**Amuc_0687, Outer membrane autotransporter barrel domain protein in Akkermansia muciniphila [B2UPY9]**

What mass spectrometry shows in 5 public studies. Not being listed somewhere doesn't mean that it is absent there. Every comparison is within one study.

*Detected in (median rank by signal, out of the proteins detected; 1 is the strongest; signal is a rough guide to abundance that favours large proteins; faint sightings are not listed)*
- cultured cells: #210 of 710 (3 studies, 90 to 830)
- feces (Mus musculus with Bacteroides caecimuris with Akkermansia muciniphila): #660 of 3900 (1 study)

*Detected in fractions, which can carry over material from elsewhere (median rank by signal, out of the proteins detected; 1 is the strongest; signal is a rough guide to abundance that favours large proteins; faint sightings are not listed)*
- cultured cells, extracellular vesicles: #95 of 1200 (1 study)

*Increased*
- added Akkermansia muciniphila vs Bacteroides caecimuris alone, in Hsp60-deleted mice, in feces of gnotobiotic mice colonized with Bacteroides caecimuris: 11x (n=6)

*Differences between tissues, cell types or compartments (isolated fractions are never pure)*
- extracellular vesicles vs EV-free supernatant, in secreted fractions of Akkermansia muciniphila culture medium: 12x higher (n=3)